PE O-38:4

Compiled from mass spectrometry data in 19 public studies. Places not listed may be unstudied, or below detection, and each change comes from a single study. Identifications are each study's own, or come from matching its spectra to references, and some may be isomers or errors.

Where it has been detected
liver (Mus musculus) [5 studies]
blood serum (Mus musculus) [2 studies]
subcutaneous adipose tissue (Homo sapiens) [1 study]
visceral adipose tissue (Homo sapiens) [1 study]
brain organoids (Homo sapiens) [1 study]
HEK293T cells (Homo sapiens) [1 study]
blood serum (Homo sapiens) [1 study]
MIA PaCa-2 cells (Homo sapiens) [1 study]
frontal cortex (Homo sapiens) [1 study]
adrenal gland (Mus musculus) [1 study]
brown adipose tissue (Mus musculus) [1 study]
testis (Mus musculus) [1 study]
epididymal adipose tissue (Mus musculus) [1 study]
cerebral cortex (Mus musculus) [1 study]
skeletal muscle (Mus musculus) [1 study]
brain (Mus musculus) [1 study]
spinal cord (Mus musculus) [1 study]
blood plasma (Mus musculus) [1 study]
mPDAC1 cells (Mus musculus) [1 study]
pancreatic cancer cells (Mus musculus) [1 study]
blood serum (Rattus norvegicus) [1 study]
blood plasma (Rattus norvegicus) [1 study]
hippocampus (Rattus norvegicus) [1 study]
heart (Rattus norvegicus) [1 study]
kidney (Rattus norvegicus) [1 study]
lung (Rattus norvegicus) [1 study]
liver (Rattus norvegicus) [1 study]

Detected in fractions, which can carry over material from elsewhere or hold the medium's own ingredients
frontal cortex, extracellular vesicles (Homo sapiens) [1 study]

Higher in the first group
serum of adult male C57BL/6 mice | high-fat diet vs chow diet, both with plain water | 3.5× (n=11)
KrasG12D; Trp53-null mouse pancreatic ductal adenocarcinoma cells (mPDAC1) cultured in RPMI-1640 | lipid-depleted vs lipid-replete serum, in RPMI | 2× (n=3)
KrasG12D; Trp53-null mouse pancreatic ductal adenocarcinoma cells (mPDAC1) cultured in TIFM supplemented with 1.149 mM arginine vs KrasG12D; Trp53-null mouse pancreatic ductal adenocarcinoma cells (mPDAC1) cultured in TIFM | arginine supplementation (1.149 mM) vs none, in TIFM with lipid-replete serum | 2.7× (n=3)

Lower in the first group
plasma of female mice with experimental autoimmune encephalomyelitis | lauric acid-rich diet vs normal chow, both with vehicle | 5.6× (n=9)
serum of adult male C57BL/6 mice | deoxycholic acid in drinking water vs plain water, both on high-fat diet | 1.6× (n=11)
mouse pancreatic ductal adenocarcinoma mPDAC1 cells cultured in RPMI | alpha-eleostearic acid (50 uM, 24 h) vs vehicle, in RPMI | 2.1× (n=3)
spinal cord of Plp1-iCKO-Myrf mice | Cre-positive (Myrf loss) vs Cre-negative, 24 weeks after tamoxifen | 1.6× (n=3)
testis of 8-10 week old male C57BL/6J mice | Fads2 knockout vs wild type | 2.7× (n=3)